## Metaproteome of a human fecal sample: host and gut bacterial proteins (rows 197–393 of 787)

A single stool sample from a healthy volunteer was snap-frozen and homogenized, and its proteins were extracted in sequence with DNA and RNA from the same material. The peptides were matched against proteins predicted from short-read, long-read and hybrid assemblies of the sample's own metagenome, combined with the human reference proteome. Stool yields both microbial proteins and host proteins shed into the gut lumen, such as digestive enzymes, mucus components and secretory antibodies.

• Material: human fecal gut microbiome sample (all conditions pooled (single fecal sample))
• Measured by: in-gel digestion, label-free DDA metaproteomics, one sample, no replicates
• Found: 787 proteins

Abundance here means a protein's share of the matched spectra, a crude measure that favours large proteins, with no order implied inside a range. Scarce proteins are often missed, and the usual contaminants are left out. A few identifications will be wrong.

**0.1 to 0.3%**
Acetyl-CoA decarbonylase/synthase complex subunit delta (acsD) from Blautia wexlerae; Albumin (ALB) from Homo sapiens; Alpha-amylase 1A (AMY1A) from Homo sapiens; Alpha-amylase 2B (AMY2B) from Homo sapiens; Aspartate--tRNA ligase (aspS) from Bacteroides uniformis; Zinc-alpha-2-glycoprotein (AZGP1) from Homo sapiens; 3-phosphoglycerate dehydrogenase (BHV80_16365) from Phocaeicola vulgatus; Glycogen phosphorylase (BvMPK_3111) from Phocaeicola vulgatus; Carboxyl transferase (BWLFYP14_02974) from Blautia wexlerae; Ribose/galactose/methyl galactoside import ATP-binding protein (C4N26_02010) from Faecalibacterium prausnitzii; Dihydroxyacetone kinase (C4N26_14100) from Faecalibacterium prausnitzii; Carbonic anhydrase 1 (CA1) from Homo sapiens; Cell adhesion molecule CEACAM5 (CEACAM5) from Homo sapiens; Aldehyde:ferredoxin oxidoreductase (CHR61_05160) from Faecalibacterium prausnitzii; DUF4988 domain-containing protein (DW150_19495) from Phocaeicola vulgatus; 4Fe-4S dicluster domain-containing protein (DW905_00660) from Faecalibacterium prausnitzii; Transketolase (DWV45_00550) from Agathobacter rectalis.
Gfo/Idh/MocA family oxidoreductase (DWW14_05840) from Bacteroides uniformis; Cell surface protein (DWW27_04675) from Phocaeicola vulgatus; Elongation factor G (DWX06_02000) from Agathobacter rectalis; ROK family protein (DWY92_12750) from Bacteroides uniformis; Dihydropteroate synthase (ERS852478_02579) from Blautia wexlerae; Flagellin (fliC) from Agathobacter rectalis; Filamin-C (FLNC) from Homo sapiens; Glutamate carboxypeptidase 2 (FOLH1) from Homo sapiens; Elongation factor G (fusA_2) from Agathobacter rectalis; Transketolase family protein (G4312_05105) from Agathobacter rectalis; FAD-dependent oxidoreductase (G4952_02785) from Blautia wexlerae; GGGtGRT protein (G4952_08805) from Blautia wexlerae; UDP-glucose 4-epimerase (galE) from Blautia wexlerae; Glyceraldehyde-3-phosphate dehydrogenase (gapA) from Bacteroides thetaiotaomicron; Glycogen synthase (glgA) from Faecalibacterium prausnitzii; Glucose-1-phosphate adenylyltransferase (glgC) from Faecalibacterium prausnitzii; Glucose-1-phosphate adenylyltransferase (glgC_1) from Faecalibacterium prausnitzii.
NADPH-dependent glutamate synthase (gltA) from Blautia wexlerae; Glycine--tRNA ligase (glyQS) from Blautia wexlerae; Acetyl-CoA decarbonylase/synthase complex subunit gamma (GT728_02645) from Blautia wexlerae; Immunoglobulin lambda constant 2 (IGLC2) from Homo sapiens; Ketol-acid reductoisomerase (NADP(+)) (ilvC) from Anaerostipes caccae; Ketol-acid reductoisomerase (NADP(+)) (ilvC) from Faecalibacterium prausnitzii; Extracellular solute-binding protein (lacE_3) from Blautia wexlerae; Cytosol aminopeptidase (LAP3) from Homo sapiens; Aminopeptidase NAALADL1 (NAALADL1) from Homo sapiens; Majour outer mambrane protein OmpA (ompA) from Phocaeicola vulgatus; Phosphate acetyltransferase (pta) from Blautia wexlerae; Adenylosuccinate synthetase (purA) from Bacteroides uniformis; Adenylosuccinate synthetase (purA) from Blautia wexlerae; Rubrerythrin (rbr) from Bacteroides uniformis; NADH peroxidase (rbr3A) from Blautia wexlerae; Large ribosomal subunit protein uL4 (rplD) from Faecalibacterium prausnitzii; Large ribosomal subunit protein uL4 (rplD) from Blautia wexlerae.
Large ribosomal subunit protein uL13 (rplM) from Agathobacter rectalis; Large ribosomal subunit protein uL14 (rplN) from Phocaeicola vulgatus; DNA-directed RNA polymerase subunit alpha (rpoA) from Phocaeicola vulgatus; Small ribosomal subunit protein uS3 (rpsC) from Blautia wexlerae; Small ribosomal subunit protein uS4 (rpsD) from Agathobacter rectalis; Small ribosomal subunit protein uS7 (rpsG) from Agathobacter rectalis; Phosphoserine aminotransferase (serC) from Phocaeicola vulgatus; Aldehyde dehydrogenase family protein (sucD) from Blautia wexlerae; transketolase (tkt) from Bacteroides uniformis; Elongation factor Tu (tuf) from Anaerostipes caccae; Sn-glycerol-3-phosphate ABC transporter ATP-binding protein UgpC (ugpC) from Blautia wexlerae; Uracil phosphoribosyltransferase (upp) from Faecalibacterium prausnitzii; Ornithine carbamoyltransferase (ygeW) from Blautia wexlerae.

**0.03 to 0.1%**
Succinate dehydrogenase (A0A0P0EKR9) from Bacteroides thetaiotaomicron; N-acetylglucosamine-6-phosphate deacetylase (A0A0P0M4T5) from Phocaeicola vulgatus; Phosphoribosylaminoimidazole-succinocarboxamide synthase (A0A173S5N2) from Faecalibacterium prausnitzii; Tetratricopeptide repeat (A0A174IM57) from Bacteroides uniformis; Acetate kinase (ackA) from Phocaeicola vulgatus; Aminoacylase-1 (ACY1) from Homo sapiens; Aldehyde-alcohol dehydrogenase (adhE) from Blautia wexlerae; GGGtGRT protein (ANACAC_01373) from Anaerostipes caccae; Aminopeptidase N (ANPEP) from Homo sapiens; ATP synthase subunit alpha (atpA) from Agathobacter rectalis; Tetratricopeptide repeat (BHV79_13885) from Bacteroides uniformis; Heat-shock protein (BHV80_03720) from Phocaeicola vulgatus; Carboxynorspermidine dehydrogenase, putative (BvMPK_2009) from Phocaeicola vulgatus; Inositol-1-phosphate synthase (BvMPK_2292) from Phocaeicola vulgatus; Bacterial extracellular solute-binding protein (BWLFYP14_00724) from Blautia wexlerae; Glutamate dehydrogenase (C4N21_04800) from Faecalibacterium prausnitzii; 3-hydroxybutyryl-CoA dehydrogenase (C4N25_05425) from Faecalibacterium prausnitzii; Serine--tRNA ligase (C4N25_11525) from Faecalibacterium prausnitzii; Mannitol dehydrogenase family protein (C4N26_02725) from Faecalibacterium prausnitzii; Bifunctional metallophosphatase/5'-nucleotidase (C4N27_11630) from Faecalibacterium prausnitzii; PTS N-acetylgalactosamine transporter subunit IIB (C7J97_06365) from Faecalibacterium prausnitzii; Cadherin-17 (CDH17) from Homo sapiens; 30S ribosomal protein S8 (CGS50_006605) from Faecalibacterium prausnitzii; Adenylate kinase (CGS50_006640) from Faecalibacterium prausnitzii; Acyl-CoA dehydrogenase (CGS55_00950) from Faecalibacterium prausnitzii; 4-O-beta-D-mannosyl-D-glucose phosphorylase (CGS55_08770) from Faecalibacterium prausnitzii; Glycosylase (CGS58_04070) from Faecalibacterium prausnitzii; Carbohydrate ABC transporter substrate-binding protein (CGS59_11215) from Faecalibacterium prausnitzii.
Probable succinyl-diaminopimelate desuccinylase (dapE) from Blautia wexlerae; Galactonate dehydratase (dgoD) from Faecalibacterium prausnitzii; Dipeptidase 1 (DPEP1) from Homo sapiens; Aminotransferase (DW105_00100) from Phocaeicola vulgatus; Tetratricopeptide repeat protein (DW150_20210) from Phocaeicola vulgatus; Iron-sulfur cluster assembly scaffold protein (DW703_17005) from Agathobacter rectalis; Acyl-CoA dehydrogenase (DW758_07290) from Bacteroides uniformis; TonB-dependent receptor (DW758_07585) from Bacteroides uniformis; Cell surface protein (DW758_20545) from Bacteroides uniformis; 4-O-beta-D-mannosyl-D-glucose phosphorylase (DWW83_17445) from Bacteroides uniformis; AraC family transcriptional regulator (DWY92_09185) from Bacteroides uniformis; Carbohydrate ABC transporter substrate-binding protein (DWZ25_10845) from Faecalibacterium prausnitzii; Peptidase C-terminal archaeal/bacterial domain-containing protein (DXB72_15070) from Agathobacter rectalis; Cell envelope biogenesis protein OmpA (DXD40_00875) from Bacteroides uniformis; 1-deoxy-D-xylulose-5-phosphate synthase (dxs_3) from Blautia wexlerae; 2-dehydro-3-deoxy-phosphogluconate aldolase (eda) from Faecalibacterium prausnitzii; Elongation factor P (efp) from Agathobacter rectalis; Enolase (eno) from Agathobacter rectalis; Eosinophil peroxidase (EPX) from Homo sapiens; Cell surface protein (ERS852457_01662) from Phocaeicola vulgatus; Ferritin (ftnA) from Bacteroides uniformis; Class II aldolase/adducin family protein (fucA) from Blautia wexlerae; L-fucose isomerase (fucI) from Phocaeicola vulgatus; Lactaldehyde reductase (fucO) from Faecalibacterium prausnitzii; Carboxyl transferase (G4319_07435) from Agathobacter rectalis; Sugar ABC transporter ATP-binding protein (G4952_00085) from Blautia wexlerae; 5,10-methylenetetrahydrofolate reductase (G4952_00830) from Blautia wexlerae; Fucose isomerase (G4952_10320) from Blautia wexlerae.
Galactokinase (galK) from Bacteroides uniformis; Glucosamine-6-phosphate deaminase (GAP41_10385) from Bacteroides uniformis; NADH peroxidase (GAQ44_17765) from Bacteroides uniformis; Glucosamine-6-phosphate deaminase (GAY01_15710) from Phocaeicola vulgatus; Extracellular solute-binding protein (GKE44_06770) from Agathobacter rectalis; Glycine--tRNA ligase (glyQS) from Phocaeicola vulgatus; 2,3-bisphosphoglycerate-independent phosphoglycerate mutase (gpmI) from Phocaeicola vulgatus; Chaperonin GroEL (groL) from Bacteroides thetaiotaomicron; Co-chaperonin GroES (groS) from Bacteroides thetaiotaomicron; Ferredoxin (GT712_07655) from Blautia wexlerae; GMP synthase [glutamine-hydrolyzing] (guaA) from Blautia wexlerae; Inosine-5'-monophosphate dehydrogenase (guaB) from Phocaeicola vulgatus; Sorbitol dehydrogenase (gutB_2) from Blautia wexlerae; Ketol-acid reductoisomerase (ilvC) from Phocaeicola vulgatus; Dihydroxy-acid dehydratase (ilvD) from Blautia wexlerae; Butyryl-CoA:acetate CoA-transferase (KH315_05885) from Faecalibacterium prausnitzii; fructose-bisphosphate aldolase (KSX14_19120) from Phocaeicola vulgatus; RagB/SusD family nutrient uptake outer membrane protein (L4X52_18460) from Phocaeicola vulgatus; Neutrophil gelatinase-associated lipocalin (LCN2) from Homo sapiens; ROK family protein (LI282_05260) from Phocaeicola vulgatus; Lysozyme C (LYZ) from Homo sapiens; Methionine gamma-lyase (mdeA_1) from Blautia wexlerae; Pyruvate:ferredoxin oxidoreductase (nifJ) from Anaerostipes caccae; NADH-quinone oxidoreductase subunit 1 (nqo1_1) from Blautia wexlerae; Immunoglobulin lambda-1 light chain (P0DOX8) from Homo sapiens; Phosphoenolpyruvate carboxykinase (ATP) (pckA) from Bacteroides thetaiotaomicron; Glucose-6-phosphate isomerase (pgi) from Blautia wexlerae; 6-phosphogluconolactonase (pgl) from Blautia wexlerae.
Phospholipase A2 (PLA2G1B) from Homo sapiens; Phospholipase A2, membrane associated (PLA2G2A) from Homo sapiens; Polyribonucleotide nucleotidyltransferase (pnp) from Faecalibacterium prausnitzii; Bone marrow proteoglycan (PRG2) from Homo sapiens; Proline--tRNA ligase (proS) from Phocaeicola vulgatus; Serine protease 1 (PRSS1) from Homo sapiens; Phosphate acetyltransferase (pta) from Phocaeicola vulgatus; Phosphoribosylaminoimidazole-succinocarboxamide synthase (purC) from Bacteroides thetaiotaomicron; Orotate phosphoribosyltransferase (pyrE) from Bacteroides thetaiotaomicron; CTP synthase (pyrG) from Phocaeicola vulgatus; Ribosome hibernation promoting factor (raiA) from Blautia wexlerae; Ribosome hibernation promoting factor (raiA) from Agathobacter rectalis; dTDP-glucose 4,6-dehydratase (rffG_2) from Agathobacter rectalis; Ion-translocating oxidoreductase complex subunit B (rnfB) from Faecalibacterium prausnitzii; Ion-translocating oxidoreductase complex subunit C (rnfC) from Faecalibacterium prausnitzii; Large ribosomal subunit protein uL1 (rplA) from Blautia wexlerae; Large ribosomal subunit protein uL2 (rplB) from Bacteroides uniformis; Large ribosomal subunit protein uL5 (rplE) from Agathobacter rectalis; Large ribosomal subunit protein uL6 (rplF) from Faecalibacterium prausnitzii; Large ribosomal subunit protein uL13 (rplM) from Faecalibacterium prausnitzii; Large ribosomal subunit protein uL13 (rplM) from Blautia wexlerae; Large ribosomal subunit protein uL14 (rplN) from Agathobacter rectalis; Large ribosomal subunit protein bL19 (rplS) from Faecalibacterium prausnitzii; Large ribosomal subunit protein bL21 (rplU) from Blautia wexlerae; 50S ribosomal protein L22 (rplV) from Blautia wexlerae; Large ribosomal subunit protein uL22 (rplV) from Agathobacter rectalis; DNA-directed RNA polymerase subunit alpha (rpoA) from Agathobacter rectalis; 30S ribosomal protein S1 (rpsA) from Agathobacter rectalis.
Small ribosomal subunit protein bS1 (rpsA) from Bacteroides thetaiotaomicron; Small ribosomal subunit protein uS3 (rpsC) from Agathobacter rectalis; Small ribosomal subunit protein uS4 (rpsD) from Bacteroides thetaiotaomicron; Small ribosomal subunit protein uS7 (rpsG) from Faecalibacterium prausnitzii; Small ribosomal subunit protein uS7 (rpsG) from Blautia wexlerae; Small ribosomal subunit protein uS8 (rpsH) from Blautia wexlerae; Small ribosomal subunit protein uS9 (rpsI) from Faecalibacterium prausnitzii; Small ribosomal subunit protein uS11 (rpsK) from Blautia wexlerae; 30S ribosomal protein S13 (rpsM) from Blautia wexlerae; 30S ribosomal protein S19 (rpsS) from Blautia wexlerae; Ion-translocating oxidoreductase complex subunit C (rsxC) from Blautia wexlerae; methylmalonyl-CoA mutase (scpA) from Phocaeicola vulgatus; TonB-dependent receptor SusC (susC) from Bacteroides thetaiotaomicron; Enteropeptidase (TMPRSS15) from Homo sapiens; Elongation factor Ts (tsf) from Bacteroides uniformis; Elongation factor Ts (tsf) from Phocaeicola vulgatus; Elongation factor Ts (tsf) from Blautia wexlerae; Transthyretin (TTR) from Homo sapiens; Ubiquitin-ribosomal protein eL40 fusion protein (UBA52) from Homo sapiens; Uronate isomerase (uxaC) from Bacteroides thetaiotaomicron; Xylose isomerase (xylA) from Bacteroides uniformis.